# Proteins co-purifying with a FLAG-HA-KAT6A winged helix mutant versus FLAG-HA-GFP in human HEK293 cells

KAT6A (MOZ) is a MYST-family histone acetyltransferase whose N-terminal winged helix (WH1) domain binds unmethylated CpG motifs and recruits it to CpG islands. The KQ-AA substitution in this domain removes essential DNA-contacting residues and abolishes that recruitment. FLAG-HA-tagged KQ-AA mutant KAT6A was stably expressed in HEK293 cells and immunoprecipitated with anti-FLAG beads from whole-cell extracts, and a FLAG-HA-GFP pull-down served as the background control.

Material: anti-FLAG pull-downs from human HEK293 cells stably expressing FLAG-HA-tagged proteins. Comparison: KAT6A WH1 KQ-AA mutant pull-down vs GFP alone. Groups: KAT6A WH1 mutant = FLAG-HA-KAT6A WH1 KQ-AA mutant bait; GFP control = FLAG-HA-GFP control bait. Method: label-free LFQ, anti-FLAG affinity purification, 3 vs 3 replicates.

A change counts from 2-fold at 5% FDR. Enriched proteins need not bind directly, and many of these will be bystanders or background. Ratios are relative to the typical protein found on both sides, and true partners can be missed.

Of 388 proteins compared, 161 were enriched.

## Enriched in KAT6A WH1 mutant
KAT6A, Histone acetyltransferase KAT6A	19-fold, 3/3 agree
RPL5, Large ribosomal subunit protein uL18	17-fold, 3/3 agree
RPS4X, Small ribosomal subunit protein eS4, X isoform	12-fold, 3/3 agree
TET2, Methylcytosine dioxygenase TET2	8.8-fold, 3/3 agree
OTUD4, OTU domain-containing protein 4	7.9-fold, 3/3 agree
H1-10, Histone H1.10	7.6-fold, 3/3 agree
DHX9, ATP-dependent RNA helicase A	7.4-fold, 3/3 agree
PYM1, Partner of Y14 and mago	6.5-fold, 3/3 agree
CCDC88A, Girdin	6.3-fold, 3/3 agree
RPL6, Large ribosomal subunit protein eL6	5.8-fold, 3/3 agree
DDX50, ATP-dependent RNA helicase DDX50	5.8-fold, 3/3 agree
RPL18A, Large ribosomal subunit protein eL20	5.7-fold, 3/3 agree
RPS2, Small ribosomal subunit protein uS5	5.4-fold, 3/3 agree
RPS12, Small ribosomal subunit protein eS12	5.3-fold, 3/3 agree
BRD7, Bromodomain-containing protein 7	5.2-fold, 3/3 agree
RPL7, Large ribosomal subunit protein uL30	4.8-fold, 3/3 agree
NPM1, Nucleophosmin	4.8-fold, 3/3 agree
MAP1B, Microtubule-associated protein 1B	4.7-fold, 3/3 agree
RPS16, Small ribosomal subunit protein uS9	4.5-fold, 3/3 agree
RPL32, Large ribosomal subunit protein eL32	4.4-fold, 3/3 agree
RPS8, Small ribosomal subunit protein eS8	4.3-fold, 3/3 agree
MRPS26, Small ribosomal subunit protein mS26	4.3-fold, 3/3 agree
RPS25, Small ribosomal subunit protein eS25	4.2-fold, 3/3 agree
RPS3A, Small ribosomal subunit protein eS1	4.2-fold, 3/3 agree
CHD3, Chromodomain-helicase-DNA-binding protein 3	4.1-fold, 3/3 agree
RPL21, Large ribosomal subunit protein eL21	4.1-fold, 3/3 agree
RPS19, Small ribosomal subunit protein eS19	3.8-fold, 3/3 agree
RPS3, Small ribosomal subunit protein uS3	3.8-fold, 3/3 agree
SUN2, SUN domain-containing protein 2	3.8-fold, 3/3 agree
RPL27A, Large ribosomal subunit protein uL15	3.7-fold, 3/3 agree
MRPL11, Large ribosomal subunit protein uL11m	3.7-fold, 3/3 agree
RPL12, Large ribosomal subunit protein uL11	3.7-fold, 3/3 agree
RPS13, Small ribosomal subunit protein uS15	3.7-fold, 3/3 agree
RPS5, Small ribosomal subunit protein uS7	3.6-fold, 3/3 agree
RPL13A, Large ribosomal subunit protein uL13	3.6-fold, 3/3 agree
DDX23, Probable ATP-dependent RNA helicase DDX23	3.6-fold, 3/3 agree
RPS6, Small ribosomal subunit protein eS6	3.5-fold, 3/3 agree
RPL36, Large ribosomal subunit protein eL36	3.4-fold, 3/3 agree
RPS15A, Small ribosomal subunit protein uS8	3.4-fold, 3/3 agree
GNL3, Guanine nucleotide-binding protein-like 3	3.4-fold, 3/3 agree
RPS17, Small ribosomal subunit protein eS17	3.4-fold, 3/3 agree
RPL14, Large ribosomal subunit protein eL14	3.3-fold, 3/3 agree
RPL19, Large ribosomal subunit protein eL19	3.3-fold, 3/3 agree
BMS1, Ribosome biogenesis protein BMS1 homolog	3.1-fold, 3/3 agree
RPS15, Small ribosomal subunit protein uS19	3.1-fold, 3/3 agree
RPS10, Small ribosomal subunit protein eS10	3.1-fold, 3/3 agree
RPS11, Small ribosomal subunit protein uS17	3.1-fold, 3/3 agree
RPL17, Large ribosomal subunit protein uL22	3.1-fold, 3/3 agree
RPL22, Large ribosomal subunit protein eL22	3.1-fold, 3/3 agree
RPS18, Small ribosomal subunit protein uS13	3-fold, 3/3 agree
PRRC2A, Protein PRRC2A	2.9-fold, 3/3 agree
NCL, Nucleolin	2.9-fold, 3/3 agree
RPL29, Large ribosomal subunit protein eL29	2.9-fold, 3/3 agree
RPS24, Small ribosomal subunit protein eS24	2.9-fold, 3/3 agree
RPS20, Small ribosomal subunit protein uS10	2.8-fold, 3/3 agree
RPL10, Large ribosomal subunit protein uL16	2.8-fold, 3/3 agree
RPS26/RPS26P11, Small ribosomal subunit protein eS26	2.8-fold, 3/3 agree
RPS23, Small ribosomal subunit protein uS12	2.8-fold, 3/3 agree
MDC1, Mediator of DNA damage checkpoint protein 1	2.8-fold, 3/3 agree
RPL3, Large ribosomal subunit protein uL3	2.7-fold, 3/3 agree
RPL4, Large ribosomal subunit protein uL4	2.7-fold, 3/3 agree
RPL26, Large ribosomal subunit protein uL24	2.7-fold, 3/3 agree
RPL7A, Large ribosomal subunit protein eL8	2.7-fold, 3/3 agree
DDX17, Probable ATP-dependent RNA helicase DDX17	2.7-fold, 3/3 agree
PRPF6, Pre-mRNA-processing factor 6	2.6-fold, 3/3 agree
GTF3C5, General transcription factor 3C polypeptide 5	2.5-fold, 3/3 agree
TRIM28, Transcription intermediary factor 1-beta	2.5-fold, 3/3 agree
RPL9, Large ribosomal subunit protein uL6	2.5-fold, 3/3 agree
RPS14, Small ribosomal subunit protein uS11	2.5-fold, 3/3 agree
RPL28, Large ribosomal subunit protein eL28	2.5-fold, 3/3 agree
RRBP1, Ribosome-binding protein 1	2.4-fold, 3/3 agree
RPL23A, Large ribosomal subunit protein uL23	2.4-fold, 3/3 agree
HNRNPU, Heterogeneous nuclear ribonucleoprotein U	2.4-fold, 3/3 agree
ACTR1A, Alpha-centractin	2.3-fold, 3/3 agree
MKI67, Proliferation marker protein Ki-67	2.3-fold, 3/3 agree
GTF3C1, General transcription factor 3C polypeptide 1	2.3-fold, 3/3 agree
RRP12, RRP12-like protein	2.3-fold, 3/3 agree
RPL13, Large ribosomal subunit protein eL13	2.3-fold, 3/3 agree
RPL31, Large ribosomal subunit protein eL31	2.3-fold, 3/3 agree
RPL24, Large ribosomal subunit protein eL24	2.3-fold, 3/3 agree
RPL35, Large ribosomal subunit protein uL29	2.2-fold, 3/3 agree
RPS28, Small ribosomal subunit protein eS28	2.2-fold, 3/3 agree
EBNA1BP2, Probable rRNA-processing protein EBP2	2.2-fold, 3/3 agree
ZRANB2, Zinc finger Ran-binding domain-containing protein 2	2.2-fold, 3/3 agree
PBRM1, Protein polybromo-1	2.2-fold, 3/3 agree
H1-2, Histone H1.2	2.2-fold, 3/3 agree
FAU, Ubiquitin-like FUBI-ribosomal protein eS30 fusion protein	2.1-fold, 3/3 agree
RPS7, Small ribosomal subunit protein eS7	2.1-fold, 3/3 agree
RPL8, Large ribosomal subunit protein uL2	2-fold, 3/3 agree
HNRNPR, Heterogeneous nuclear ribonucleoprotein R	2-fold, 3/3 agree
B4DLN1, highly similar to Mitochondrial dicarboxylate carrier	2-fold, 3/3 agree
RPL27, Large ribosomal subunit protein eL27	2-fold, 3/3 agree

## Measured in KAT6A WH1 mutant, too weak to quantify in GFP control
SENP3, Sentrin-specific protease 3	3/3 replicates
COPRS, Coordinator of PRMT5 and differentiation stimulator	3/3 replicates
SET/SETSIP, Protein SET	3/3 replicates
RPL39P5/RPL39, Putative ribosomal protein eL39-like 5	3/3 replicates
NAP1L1, Nucleosome assembly protein 1-like 1	3/3 replicates
PELP1, Proline-, glutamic acid- and leucine-rich protein 1	3/3 replicates
H2BC4/H2BC13/H2BC14/…, Histone H2B type 1-C/E/F/G/I	3/3 replicates
RPLP1, Large ribosomal subunit protein P1	3/3 replicates
MRPS6, Small ribosomal subunit protein bS6m	3/3 replicates
NPM3, Nucleoplasmin-3	3/3 replicates
TEX10, Testis-expressed protein 10	3/3 replicates
WDR18, WD repeat-containing protein 18	3/3 replicates
MRPS21, Small ribosomal subunit protein bS21m	3/3 replicates
PRP4K, Serine/threonine-protein kinase PRP4 homolog	3/3 replicates
HP1BP3, Heterochromatin protein 1-binding protein 3	3/3 replicates
OGT, UDP-N-acetylglucosamine--peptide N-acetylglucosaminyltransferase 110 kDa subunit	3/3 replicates
MRPL22, Large ribosomal subunit protein uL22m	3/3 replicates
MRPS34, Small ribosomal subunit protein mS34	3/3 replicates
STAU1, Double-stranded RNA-binding protein Staufen homolog 1	3/3 replicates
TOP2A, DNA topoisomerase 2-alpha	3/3 replicates
ZNF512B, Zinc finger protein 512B	3/3 replicates
LYAR, Cell growth-regulating nucleolar protein	3/3 replicates
SLX9, Ribosome biogenesis protein SLX9 homolog	3/3 replicates
AKAP8, A-kinase anchor protein 8	3/3 replicates
PPAN, Suppressor of SWI4 1 homolog	3/3 replicates
MRPS31, Small ribosomal subunit protein mS31	3/3 replicates
LAS1L, Ribosomal biogenesis protein LAS1L	3/3 replicates
MRPS22, Small ribosomal subunit protein mS22	3/3 replicates
SGPL1, Sphingosine-1-phosphate lyase 1	3/3 replicates
RPL35A, Large ribosomal subunit protein eL33	3/3 replicates
IVNS1ABP, Influenza virus NS1A-binding protein	3/3 replicates
C11orf98, Uncharacterized protein C11orf98	3/3 replicates
CENPB, Major centromere autoantigen B	3/3 replicates
DHX38, Pre-mRNA-splicing factor ATP-dependent RNA helicase PRP16	3/3 replicates
NOC3L, Nucleolar complex protein 3 homolog	3/3 replicates
RFC5, Replication factor C subunit 5	3/3 replicates
USP39, Ubiquitin carboxyl-terminal hydrolase 39	3/3 replicates
FXR1, RNA-binding protein FXR1	3/3 replicates
SMARCB1, SWI/SNF-related matrix-associated actin-dependent regulator of chromatin subfamily B member 1	3/3 replicates
DDX21, Nucleolar RNA helicase 2	3/3 replicates
GTPBP4, GTP-binding protein 4	3/3 replicates
NSUN2, RNA cytosine C(5)-methyltransferase NSUN2	3/3 replicates
MRPL28, Large ribosomal subunit protein bL28m	3/3 replicates
BYSL, Bystin	3/3 replicates
FTSJ3, pre-rRNA 2'-O-ribose RNA methyltransferase FTSJ3	3/3 replicates
CLASP2, CLIP-associating protein 2	3/3 replicates
CHD4, Chromodomain-helicase-DNA-binding protein 4	3/3 replicates
ZNF148, Zinc finger protein 148	3/3 replicates
ANKFY1, Rabankyrin-5	3/3 replicates
GAR1, H/ACA ribonucleoprotein complex subunit 1	3/3 replicates
CSNK2A2, Casein kinase II subunit alpha'	3/3 replicates
PSPC1, Paraspeckle component 1	3/3 replicates
DDX5, Probable ATP-dependent RNA helicase DDX5	3/3 replicates
RPSA, Small ribosomal subunit protein uS2	3/3 replicates
HMG20A, High mobility group protein 20A	3/3 replicates
MLLT11, Protein AF1q	3/3 replicates
RBM15, RNA-binding protein 15	3/3 replicates
DDX3X, ATP-dependent RNA helicase DDX3X	3/3 replicates
RPLP0/RPLP0P6, Large ribosomal subunit protein uL10	3/3 replicates
ARID2, AT-rich interactive domain-containing protein 2	3/3 replicates
NAT10, RNA cytidine acetyltransferase	3/3 replicates
DYNC1I2, Dynein cytoplasmic 1 intermediate chain 2	3/3 replicates
XPC, DNA repair protein complementing XP-C cells	3/3 replicates
ZDBF2, DBF4-type zinc finger-containing protein 2	3/3 replicates
CCDC8, Coiled-coil domain-containing protein 8	3/3 replicates
DCAF1, DDB1- and CUL4-associated factor 1	3/3 replicates
LTV1, Protein LTV1 homolog	3/3 replicates
DDX52, Probable ATP-dependent RNA helicase DDX52	3/3 replicates
HMGXB4, HMG domain-containing protein 4	3/3 replicates

The mutant bait is the most enriched protein, and it still co-purifies with chromatin-associated proteins such as TET2, BRD7, CHD3, linker histone H1.10, SET and NAP1L1. Many cytoplasmic and mitochondrial ribosomal proteins and nucleolar factors are also enriched. Such abundant RNA-bound complexes are common background in affinity purifications and may not reflect specific interactions.